# Cdca8 Borealin in Rattus norvegicus

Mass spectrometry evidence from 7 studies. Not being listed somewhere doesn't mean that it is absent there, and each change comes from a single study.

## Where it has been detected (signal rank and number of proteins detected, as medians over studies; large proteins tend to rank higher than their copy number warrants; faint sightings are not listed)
- INS-1E cells — #2400 of 10000 (1 study)
- INS-1 832/13 cells — #1700 of 3200 (1 study)
- INS-1 cells — #2300 of 5000 (1 study)
- heart primordium — #2800 of 7200 (1 study)
- spermatocytes — #2600 of 4300 (1 study)
- spermatids — #2600 of 4200 (1 study)
- primitive heart tube — #4000 of 7100 (1 study)

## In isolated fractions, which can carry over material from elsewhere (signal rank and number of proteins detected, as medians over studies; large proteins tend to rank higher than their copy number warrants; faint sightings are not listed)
- INS-1E cells, nucleus — #730 of 9300 (1 study)
- INS-1E cells, membranes — #2400 of 9300 (1 study)

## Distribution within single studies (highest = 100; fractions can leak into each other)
- fractions of INS-1E cells: nucleus 100, whole 15, membranes 12

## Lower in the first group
- palmitate 0.4 mM (24 h) vs untreated [rat INS-1E insulinoma cells]: 1.8-fold (n=2)
- 1 day of differentiation vs undifferentiated myoblasts [membrane-enriched fraction of rat L6 myoblast cell line differentiated into myotubes]: 1.4-fold (n=3)
- 3 days of differentiation vs undifferentiated myoblasts [membrane-enriched fraction of rat L6 myoblast cell line differentiated into myotubes]: 2.2-fold (n=3)
- 7-day myotubes vs undifferentiated myoblasts [membrane-enriched fraction of rat L6 myoblast cell line differentiated into myotubes]: 2.3-fold (n=3)

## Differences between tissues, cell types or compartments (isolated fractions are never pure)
- nucleus vs total lysate [Rattus norvegicus INS-1E cells]: 6.5-fold higher (n=3)